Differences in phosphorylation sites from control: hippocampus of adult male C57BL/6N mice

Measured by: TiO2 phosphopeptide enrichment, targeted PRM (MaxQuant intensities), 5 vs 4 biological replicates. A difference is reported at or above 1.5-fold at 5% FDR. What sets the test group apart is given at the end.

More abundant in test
Gene name	Residue	Accession	Protein name	Fold change
Camk2b	T382	P28652	Calcium/calmodulin-dependent protein kinase type II subunit beta	9.7-fold
Ppp3cb	S472	P48453	Serine/threonine-protein phosphatase	5-fold
Matr3	T150	Q8K310	Matrin-3	5-fold
Map1a	S2162	Q9QYR6	Microtubule-associated protein 1A	4.2-fold
Arhgef2	S646	Q60875	Rho guanine nucleotide exchange factor 2	3.9-fold
Dbn1	S241	Q9QXS6	Drebrin	3.2-fold
Map2	S365	P20357	Microtubule-associated protein 2	2.8-fold
Acin1	S710	Q9JIX8	Apoptotic chromatin condensation inducer in the nucleus	2.8-fold
Mapk1	T183	P63085	Mitogen-activated protein kinase 1	2.7-fold
Rbm14	S618	Q8C2Q3	RNA-binding protein 14	2.6-fold
Celf5	S38	D3Z4K9	CUGBP, Elav-like family member 5	2.6-fold
Ppp3ca	S462	P63328	Protein phosphatase 3 catalytic subunit alpha	2.5-fold
Atp2b3	T1079	Q8C048	Calcium-transporting ATPase	2.5-fold
Srr	T71	Q9QZX7	Serine racemase	2.4-fold
Rbm15b	S559	Q6PHZ5	Putative RNA-binding protein 15B	2.3-fold
Matr3	S188	Q8K310	Matrin-3	2.2-fold
Fgd4	S702	Q91ZT5	FYVE, RhoGEF and PH domain-containing protein 4	2-fold
Nup98	T670	Q6PFD9	Nuclear pore complex protein Nup98-Nup96	1.8-fold
Mapk1	Y185	P63085	Mitogen-activated protein kinase 1	1.8-fold
Map1a	S611	Q9QYR6	Microtubule-associated protein 1A	1.8-fold

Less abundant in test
Gene	Residue	Accession	Description	Fold change
Dlg2	S65	Q91XM9	Disks large homolog 2	81-fold
Palm	S108	Q9Z0P4	Paralemmin-1	5.7-fold
Tra2b	S264 and/or S266	P62996	Transformer-2 protein homolog alpha	4.2-fold
L1cam	S1181 and/or S1184	P11627	Neural cell adhesion molecule L1	3.2-fold
Add2	S692 and/or S696 and/or S700	Q9QYB8	Beta-adducin	2.4-fold
Syngap1	S892	F6SEU4	Ras/Rap GTPase-activating protein SynGAP	2.4-fold
Cacng8	S254	S4R2F1	Voltage-dependent calcium channel gamma subunit	2.2-fold
Camkv	T446	Q3UHL1	CaM kinase-like vesicle-associated protein	2-fold
Add2	S530	Q9QYB8	Beta-adducin	2-fold
Srrm1	S391	Q52KI8	Serine/arginine repetitive matrix protein 1	1.9-fold

The two groups: pilocarpine-induced status epilepticus vs mock treatment, 4 h, both given diazepam. Status epilepticus was induced in adult male C57BL/6N mice with pilocarpine, a muscarinic agonist, and stopped after 40 minutes with diazepam. Mock animals received saline in place of pilocarpine plus the same diazepam. Hippocampi were collected 4 h later, and phosphopeptides enriched on titanium dioxide were quantified by parallel reaction monitoring. The targeted sites had been chosen from a previous discovery screen of this model.

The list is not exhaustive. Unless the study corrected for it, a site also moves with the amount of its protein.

Sites that rise include residues on RNA-binding and splicing proteins (Matr3, Acin1, Rbm14, Celf5, Rbm15b), the activation-loop T183 and Y185 of Mapk1 (ERK2), and the calcineurin catalytic subunits Ppp3ca and Ppp3cb. Sites that fall include ones on postsynaptic scaffolds and synaptic regulators, such as Dlg2 (PSD-93), SynGAP and the AMPA receptor auxiliary subunit Cacng8 (TARP gamma-8), as well as on the splicing factors Tra2b and Srrm1. Because the targets were preselected and the intensities are not adjusted for protein level, the list reflects chosen sites rather than the whole phosphoproteome.